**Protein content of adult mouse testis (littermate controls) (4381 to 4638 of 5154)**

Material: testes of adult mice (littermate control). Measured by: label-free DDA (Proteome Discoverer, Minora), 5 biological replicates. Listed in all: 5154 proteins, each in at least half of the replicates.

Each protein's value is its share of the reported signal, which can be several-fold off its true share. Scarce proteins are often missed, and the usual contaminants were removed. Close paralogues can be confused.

- Mbd2 (Methyl-CpG-binding domain protein 2); 3.1 ppm
- Nhlrc2 (NHL repeat-containing protein 2); 3.1 ppm
- Arrb1 (Beta-arrestin-1); 3.1 ppm, detected in 4 of 5
- Camkk2 (Calcium/calmodulin-dependent protein kinase kinase 2); 3.1 ppm
- Myo9b (Unconventional myosin-IXb); 3.1 ppm
- Rras (Ras-related protein R-Ras); 3.1 ppm
- Cert1 (Ceramide transfer protein); 3.1 ppm
- Tcp11l2 (T-complex protein 11-like protein 2); 3.1 ppm, detected in 4 of 5
- Rptor (Regulatory-associated protein of mTOR); 3 ppm
- Gm136 (Uncharacterized protein C6orf163 homolog); 3 ppm
- Sgk3 (Serine/threonine-protein kinase Sgk3); 3 ppm
- Tspan8 (Tetraspanin-8); 3 ppm, detected in 3 of 5
- Pgm2 (Phosphopentomutase); 3 ppm, detected in 4 of 5
- Prkar2b (cAMP-dependent protein kinase type II-beta regulatory subunit); 3 ppm
- Rnf40 (E3 ubiquitin-protein ligase BRE1B); 3 ppm
- Agrn (Agrin); 3 ppm
- Q922M7 (Ashwin); 3 ppm
- Dcaf5 (DDB1- and CUL4-associated factor 5); 3 ppm
- Abl2 (Tyrosine-protein kinase ABL2); 3 ppm
- Ciao2a (Cytosolic iron-sulfur assembly component 2A); 3 ppm, detected in 4 of 5
- Ppp1r12b (Protein phosphatase 1 regulatory subunit 12B); 3 ppm
- Smg1 (Serine/threonine-protein kinase SMG1); 3 ppm, detected in 4 of 5
- Trmt6 (tRNA (adenine(58)-N(1))-methyltransferase non-catalytic subunit TRM6); 2.9 ppm
- Abca1 (Phospholipid-transporting ATPase ABCA1); 2.9 ppm
- Tox3 (TOX high mobility group box family member 3); 2.9 ppm, detected in 4 of 5
- Plin2 (Perilipin-2); 2.9 ppm, detected in 4 of 5
- Serpinf1 (Pigment epithelium-derived factor); 2.9 ppm
- Slc12a1 (Solute carrier family 12 member 1); 2.9 ppm
- Slc25a29 (Mitochondrial basic amino acids transporter); 2.9 ppm
- Atp6ap1 (V-type proton ATPase subunit S1); 2.9 ppm
- Mrpl18 (Large ribosomal subunit protein uL18m); 2.9 ppm
- Phf2 (Lysine-specific demethylase PHF2); 2.9 ppm
- Skt (Sickle tail protein); 2.9 ppm
- Nfu1 (NFU1 iron-sulfur cluster scaffold homolog, mitochondrial); 2.9 ppm
- Cdc16 (Cell division cycle protein 16 homolog); 2.9 ppm
- Ggh (Gamma-glutamyl hydrolase); 2.9 ppm
- Hao2 (2-Hydroxyacid oxidase 2); 2.8 ppm, detected in 4 of 5
- Aar2 (Protein AAR2 homolog); 2.8 ppm
- Ube2r2 (Ubiquitin-conjugating enzyme E2 R2); 2.8 ppm
- Rbsn (Rabenosyn-5); 2.8 ppm
- Utp20 (Small subunit processome component 20 homolog); 2.8 ppm
- Retreg1 (Reticulophagy regulator 1); 2.8 ppm
- Ppip5k2 (Inositol hexakisphosphate and diphosphoinositol-pentakisphosphate kinase 2); 2.8 ppm
- Smad3 (Mothers against decapentaplegic homolog 3); 2.8 ppm, detected in 4 of 5
- Camsap3 (Calmodulin-regulated spectrin-associated protein 3); 2.8 ppm
- Prkacb (cAMP-dependent protein kinase catalytic subunit beta); 2.8 ppm
- C8g (Complement component C8 gamma chain); 2.8 ppm, detected in 3 of 5
- Nkapl (NKAP-like protein); 2.8 ppm, detected in 4 of 5
- Pofut1 (GDP-fucose protein O-fucosyltransferase 1); 2.8 ppm
- Ddx56 (Probable ATP-dependent RNA helicase DDX56); 2.8 ppm
- Uros (Uroporphyrinogen-III synthase); 2.8 ppm
- Tmed1 (Transmembrane emp24 domain-containing protein 1); 2.8 ppm
- Gins4 (DNA replication complex GINS protein SLD5); 2.8 ppm
- Poc1a (POC1 centriolar protein homolog A); 2.8 ppm
- Q9DAQ4 (Uncharacterized protein C2orf81 homolog); 2.8 ppm
- Ptp4a2 (Protein tyrosine phosphatase type IVA 2); 2.8 ppm, detected in 3 of 5
- Cdk12 (Cyclin-dependent kinase 12); 2.8 ppm
- Nsun6 (tRNA (cytosine(72)-C(5))-methyltransferase NSUN6); 2.8 ppm
- Adam10 (Disintegrin and metalloproteinase domain-containing protein 10); 2.8 ppm
- Ica1 (Islet cell autoantigen 1); 2.8 ppm
- Ephx2 (Bifunctional epoxide hydrolase 2); 2.8 ppm
- Mbl2 (Mannose-binding protein C); 2.8 ppm, detected in 4 of 5
- Col6a1 (Collagen alpha-1(VI) chain); 2.8 ppm
- Tubb6 (Tubulin beta-6 chain); 2.7 ppm, detected in 4 of 5
- Ascc2 (Activating signal cointegrator 1 complex subunit 2); 2.7 ppm
- Sgf29 (SAGA-associated factor 29); 2.7 ppm, detected in 4 of 5
- Lamc2 (Laminin subunit gamma-2); 2.7 ppm, detected in 4 of 5
- Rab3c (Ras-related protein Rab-3C); 2.7 ppm
- Inpp4a (Inositol polyphosphate-4-phosphatase type I A); 2.7 ppm
- Lrch3 (DISP complex protein LRCH3); 2.7 ppm, detected in 4 of 5
- Exosc3 (Exosome complex component RRP40); 2.7 ppm
- Rab3d (Ras-related protein Rab-3D); 2.7 ppm
- Hsd17b7 (3-keto-steroid reductase/17-beta-hydroxysteroid dehydrogenase 7); 2.7 ppm, detected in 4 of 5
- Lamb2 (Laminin subunit beta-2); 2.7 ppm
- Derpc (Decreased expression in renal and prostate cancer protein); 2.7 ppm
- Lrrc28 (Leucine-rich repeat-containing protein 28); 2.7 ppm
- Znrf2 (E3 ubiquitin-protein ligase ZNRF2); 2.7 ppm, detected in 4 of 5
- Psmb10 (Proteasome subunit beta type-10); 2.7 ppm, detected in 3 of 5
- Mier3 (Mesoderm induction early response protein 3); 2.7 ppm, detected in 4 of 5
- Kiaa1549 (UPF0606 protein KIAA1549); 2.7 ppm
- Phf8 (Histone lysine demethylase PHF8); 2.7 ppm
- Mrpl4 (Large ribosomal subunit protein uL4m); 2.7 ppm
- Mrpl19 (Large ribosomal subunit protein bL19m); 2.7 ppm
- Surf1 (Surfeit locus protein 1); 2.7 ppm
- Spata24 (Spermatogenesis-associated protein 24); 2.7 ppm
- Cyp2d11 (Cytochrome P450 2D11); 2.7 ppm
- Bop1 (Ribosome biogenesis protein BOP1); 2.6 ppm
- Phlpp1 (PH domain leucine-rich repeat-containing protein phosphatase 1); 2.6 ppm, detected in 4 of 5
- Smn1 (Survival motor neuron protein); 2.6 ppm
- Lyzl6 (Lysozyme-like protein 6); 2.6 ppm, detected in 4 of 5
- Pdcl3 (Phosducin-like protein 3); 2.6 ppm
- Gpkow (G-patch domain and KOW motifs-containing protein); 2.6 ppm
- Rbm42 (RNA-binding protein 42); 2.6 ppm, detected in 4 of 5
- Fam185a (Protein FAM185A); 2.6 ppm, detected in 4 of 5
- Rmnd1 (Required for meiotic nuclear division protein 1 homolog); 2.6 ppm
- Ctsc (Dipeptidyl peptidase 1); 2.6 ppm
- Smpd2 (Sphingomyelin phosphodiesterase 2); 2.6 ppm
- Cggbp1 (CGG triplet repeat-binding protein 1); 2.6 ppm
- Map2k5 (Dual specificity mitogen-activated protein kinase kinase 5); 2.6 ppm, detected in 4 of 5
- Tmem9b (Transmembrane protein 9B); 2.6 ppm
- Traf2 (TNF receptor-associated factor 2); 2.6 ppm, detected in 4 of 5
- Ccdc183 (Coiled-coil domain-containing protein 183); 2.6 ppm
- Mmel1 (Membrane metallo-endopeptidase-like 1); 2.6 ppm
- Sumf2 (Inactive C-alpha-formylglycine-generating enzyme 2); 2.6 ppm, detected in 4 of 5
- Dhx40 (Probable ATP-dependent RNA helicase DHX40); 2.6 ppm
- Tbl3 (Transducin beta-like protein 3); 2.5 ppm
- Pawr (PRKC apoptosis WT1 regulator protein); 2.5 ppm
- Sfswap (Splicing factor, suppressor of white-apricot homolog); 2.5 ppm
- Ep400 (E1A-binding protein p400); 2.5 ppm
- Aplf (Aprataxin and PNK-like factor); 2.5 ppm
- Fuca2 (Plasma alpha-L-fucosidase); 2.5 ppm
- Ttc8 (Tetratricopeptide repeat protein 8); 2.5 ppm
- Lemd3 (Inner nuclear membrane protein Man1); 2.5 ppm
- Tasor2 (Protein TASOR 2); 2.5 ppm, detected in 4 of 5
- Mbtd1 (MBT domain-containing protein 1); 2.5 ppm
- Mtmr14 (Phosphatidylinositol-3,5-bisphosphate 3-phosphatase MTMR14); 2.5 ppm
- Bbs4 (BBSome complex member BBS4); 2.5 ppm
- Klkb1 (Plasma kallikrein); 2.5 ppm
- Fastkd2 (FAST kinase domain-containing protein 2, mitochondrial); 2.5 ppm, detected in 4 of 5
- P01810 (Ig heavy chain V region J539); 2.5 ppm, detected in 3 of 5
- Rbm12b2 (RNA-binding protein 12B-B); 2.5 ppm
- Actr5 (Actin-related protein 5); 2.5 ppm
- Derl2 (Derlin-2); 2.5 ppm
- Exosc4 (Exosome complex component RRP41); 2.5 ppm
- Ppp4r4 (Serine/threonine-protein phosphatase 4 regulatory subunit 4); 2.5 ppm
- Lin7c (Protein lin-7 homolog C); 2.5 ppm, detected in 4 of 5
- Wdr74 (WD repeat-containing protein 74); 2.5 ppm, detected in 4 of 5
- Atg5 (Autophagy protein 5); 2.4 ppm
- Dpf2 (Zinc finger protein ubi-d4); 2.4 ppm
- Arrdc5 (Arrestin domain-containing protein 5); 2.4 ppm
- Erc2 (ERC protein 2); 2.4 ppm
- Pih1d2 (PIH1 domain-containing protein 2); 2.4 ppm
- Ubxn7 (UBX domain-containing protein 7); 2.4 ppm
- Tmem222 (Transmembrane protein 222); 2.4 ppm, detected in 3 of 5
- Tmco5a (Transmembrane and coiled-coil domain-containing protein 5A); 2.4 ppm
- Cep170b (Centrosomal protein of 170 kDa protein B); 2.4 ppm
- Cdk9 (Cyclin-dependent kinase 9); 2.4 ppm
- Npr2 (Atrial natriuretic peptide receptor 2); 2.4 ppm
- Fut8 (Alpha-(1,6)-fucosyltransferase); 2.4 ppm
- Tbata (Protein TBATA); 2.4 ppm
- Epb41l5 (Band 4.1-like protein 5); 2.4 ppm
- Etnk1 (Ethanolamine kinase 1); 2.4 ppm, detected in 4 of 5
- Fancd2 (Fanconi anemia group D2 protein homolog); 2.4 ppm
- Fbxl20 (F-box/LRR-repeat protein 20); 2.4 ppm, detected in 4 of 5
- Rnf133 (E3 ubiquitin-protein ligase RNF133); 2.4 ppm
- Mrps21 (Small ribosomal subunit protein bS21m); 2.4 ppm, detected in 4 of 5
- Dnajb14 (DnaJ homolog subfamily B member 14); 2.4 ppm, detected in 4 of 5
- Paox (Peroxisomal N(1)-acetyl-spermine/spermidine oxidase); 2.4 ppm
- Arhgap18 (Rho GTPase-activating protein 18); 2.4 ppm
- Tex55 (Testis-specific expressed protein 55); 2.4 ppm, detected in 4 of 5
- Rybp (RING1 and YY1-binding protein); 2.3 ppm
- Pmfbp1 (Polyamine-modulated factor 1-binding protein 1); 2.3 ppm
- Ccdc116 (Coiled-coil domain-containing protein 116); 2.3 ppm, detected in 4 of 5
- Dnajc16 (DnaJ homolog subfamily C member 16); 2.3 ppm
- Bloc1s3 (Biogenesis of lysosome-related organelles complex 1 subunit 3); 2.3 ppm, detected in 4 of 5
- Mocs3 (Adenylyltransferase and sulfurtransferase MOCS3); 2.3 ppm
- Entr1 (Endosome-associated-trafficking regulator 1); 2.3 ppm, detected in 4 of 5
- Bzw2 (eIF5-mimic protein 1); 2.3 ppm, detected in 4 of 5
- Gtpbp10 (GTP-binding protein 10); 2.3 ppm
- Ccnb1ip1 (E3 ubiquitin-protein ligase CCNB1IP1); 2.3 ppm, detected in 4 of 5
- Ptpn21 (Tyrosine-protein phosphatase non-receptor type 21); 2.3 ppm, detected in 4 of 5
- Fes (Tyrosine-protein kinase Fes/Fps); 2.3 ppm
- Derl1 (Derlin-1); 2.3 ppm, detected in 3 of 5
- Gucy2e (Retinal guanylyl cyclase 1); 2.3 ppm, detected in 4 of 5
- Micu2 (Calcium uptake protein 2, mitochondrial); 2.3 ppm
- Gpr137 (Integral membrane protein GPR137); 2.3 ppm
- Acy3 (N-acyl-aromatic-L-amino acid amidohydrolase (carboxylate-forming)); 2.3 ppm
- Epha2 (Ephrin type-A receptor 2); 2.3 ppm, detected in 3 of 5
- Cenpu (Centromere protein U); 2.3 ppm
- Svs5 (Seminal vesicle secretory protein 5); 2.3 ppm, detected in 3 of 5
- Mrpl55 (Large ribosomal subunit protein mL55); 2.3 ppm, detected in 4 of 5
- Eri3 (ERI1 exoribonuclease 3); 2.3 ppm
- Rab4a (Ras-related protein Rab-4A); 2.3 ppm, detected in 4 of 5
- Msi2 (RNA-binding protein Musashi homolog 2); 2.3 ppm
- Med25 (Mediator of RNA polymerase II transcription subunit 25); 2.3 ppm
- Mtfr1 (Mitochondrial fission regulator 1); 2.3 ppm
- Pi4k2a (Phosphatidylinositol 4-kinase type 2-alpha); 2.3 ppm
- Znf428 (Zinc finger protein 428); 2.2 ppm
- Ift70a1 (Intraflagellar transport protein 70A1); 2.2 ppm, detected in 4 of 5
- Slc2a1 (Solute carrier family 2, facilitated glucose transporter member 1); 2.2 ppm
- Wdr3 (WD repeat-containing protein 3); 2.2 ppm
- Pygm (Glycogen phosphorylase, muscle form); 2.2 ppm
- L3mbtl2 (Lethal(3)malignant brain tumor-like protein 2); 2.2 ppm, detected in 4 of 5
- Rbm12b1 (RNA-binding protein 12B-A); 2.2 ppm
- Kiaa0513 (Uncharacterized protein KIAA0513); 2.2 ppm
- Itsn1 (Intersectin-1); 2.2 ppm
- Dffa (DNA fragmentation factor subunit alpha); 2.2 ppm, detected in 4 of 5
- Mrpl13 (Large ribosomal subunit protein uL13m); 2.2 ppm, detected in 3 of 5
- Gbp2 (Guanylate-binding protein 2); 2.2 ppm
- Tmem209 (Transmembrane protein 209); 2.2 ppm, detected in 4 of 5
- Cnnm2 (Metal transporter CNNM2); 2.2 ppm, detected in 4 of 5
- Phka2 (Phosphorylase b kinase regulatory subunit alpha, liver isoform); 2.2 ppm
- Sdc4 (Syndecan-4); 2.2 ppm
- Odr4 (Protein odr-4 homolog); 2.2 ppm
- Brap (BRCA1-associated protein); 2.2 ppm
- Lgi3 (Leucine-rich repeat LGI family member 3); 2.2 ppm, detected in 4 of 5
- Mrpl49 (Large ribosomal subunit protein mL49); 2.2 ppm
- Meikin (Meiosis-specific kinetochore protein); 2.2 ppm
- Chlsn (Cholesin); 2.2 ppm
- Tex44 (Testis-expressed protein 44); 2.2 ppm
- Iqub (IQ motif and ubiquitin-like domain-containing protein); 2.2 ppm
- Vps26c (Vacuolar protein sorting-associated protein 26C); 2.1 ppm
- Ttc16 (Tetratricopeptide repeat protein 16); 2.1 ppm, detected in 3 of 5
- Fhip2b (FHF complex subunit HOOK-interacting protein 2B); 2.1 ppm
- Sin3b (Paired amphipathic helix protein Sin3b); 2.1 ppm, detected in 4 of 5
- Plch1 (1-phosphatidylinositol 4,5-bisphosphate phosphodiesterase eta-1); 2.1 ppm
- Bag3 (BAG family molecular chaperone regulator 3); 2.1 ppm
- Uhrf1 (E3 ubiquitin-protein ligase UHRF1); 2.1 ppm, detected in 3 of 5
- Ubox5 (RING finger protein 37); 2.1 ppm, detected in 3 of 5
- Fry (Protein furry homolog); 2.1 ppm
- Asb17 (Ankyrin repeat and SOCS box protein 17); 2.1 ppm
- Cdc40 (Pre-mRNA-processing factor 17); 2.1 ppm, detected in 4 of 5
- Ctc1 (CST complex subunit CTC1); 2.1 ppm
- Col15a1 (Collagen alpha-1(XV) chain); 2.1 ppm
- Slc4a7 (Sodium bicarbonate cotransporter 3); 2.1 ppm
- Flot2 (Flotillin-2); 2.1 ppm, detected in 4 of 5
- Nlrx1 (NLR family member X1); 2.1 ppm
- Esyt1 (Extended synaptotagmin-1); 2.1 ppm
- Tfcp2 (Alpha-globin transcription factor CP2); 2.1 ppm
- Cobll1 (Cordon-bleu protein-like 1); 2.1 ppm
- Slco3a1 (Solute carrier organic anion transporter family member 3A1); 2.1 ppm, detected in 4 of 5
- Mapk14 (Mitogen-activated protein kinase 14); 2.1 ppm, detected in 4 of 5
- Exoc6 (Exocyst complex component 6); 2.1 ppm
- Nifk (MKI67 FHA domain-interacting nucleolar phosphoprotein); 2.1 ppm, detected in 4 of 5
- Csnk1g3 (Casein kinase I isoform gamma-3); 2.1 ppm, detected in 4 of 5
- Kdm5b (Lysine-specific demethylase 5B); 2 ppm
- Septin6 (Septin-6); 2 ppm, detected in 4 of 5
- Serpina3m (Serine protease inhibitor A3M); 2 ppm, detected in 4 of 5
- Slc2a8 (Solute carrier family 2, facilitated glucose transporter member 8); 2 ppm, detected in 3 of 5
- Dohh (Deoxyhypusine hydroxylase); 2 ppm, detected in 4 of 5
- Rabep2 (Rab GTPase-binding effector protein 2); 2 ppm
- Lsm14a (Protein LSM14 homolog A); 2 ppm
- Gpn1 (GPN-loop GTPase 1); 2 ppm
- Bet1l (BET1-like protein); 2 ppm
- Ccdc92 (Coiled-coil domain-containing protein 92); 2 ppm, detected in 4 of 5
- Nhlrc3 (NHL repeat-containing protein 3); 2 ppm, detected in 4 of 5
- Qrsl1 (Glutamyl-tRNA(Gln) amidotransferase subunit A, mitochondrial); 2 ppm, detected in 4 of 5
- Washc5 (WASH complex subunit 5); 2 ppm
- Ptprf (Receptor-type tyrosine-protein phosphatase F); 2 ppm, detected in 4 of 5
- Fhl3 (Four and a half LIM domains protein 3); 2 ppm, detected in 4 of 5
- Pdk2 ([Pyruvate dehydrogenase (acetyl-transferring)] kinase isozyme 2, mitochondrial); 2 ppm
- Dlg3 (Disks large homolog 3); 2 ppm
- Arhgap26 (Rho GTPase-activating protein 26); 2 ppm, detected in 3 of 5
- Adam9 (Disintegrin and metalloproteinase domain-containing protein 9); 2 ppm, detected in 4 of 5
- Phykpl (5-phosphohydroxy-L-lysine phospho-lyase); 2 ppm, detected in 3 of 5
- Irak1bp1 (Interleukin-1 receptor-associated kinase 1-binding protein 1); 2 ppm, detected in 4 of 5
- Tbc1d31 (TBC1 domain family member 31); 2 ppm
- Tmem35b (Transmembrane protein 35B); 2 ppm, detected in 4 of 5
- Eef1akmt2 (EEF1A lysine methyltransferase 2); 2 ppm, detected in 4 of 5
- Ank3 (Ankyrin-3); 2 ppm
- Vwa3a (von Willebrand factor A domain-containing protein 3A); 1.9 ppm
- Cyp21 (Steroid 21-hydroxylase); 1.9 ppm
- Ttc33 (Tetratricopeptide repeat protein 33); 1.9 ppm, detected in 4 of 5
- Mrps15 (Small ribosomal subunit protein uS15m); 1.9 ppm, detected in 4 of 5
- Sars2 (Serine--tRNA ligase, mitochondrial); 1.9 ppm
- Hscb (Iron-sulfur cluster co-chaperone protein HscB); 1.9 ppm, detected in 4 of 5
- Smg7 (Nonsense-mediated mRNA decay factor SMG7); 1.9 ppm, detected in 4 of 5
- Bsdc1 (BSD domain-containing protein 1); 1.9 ppm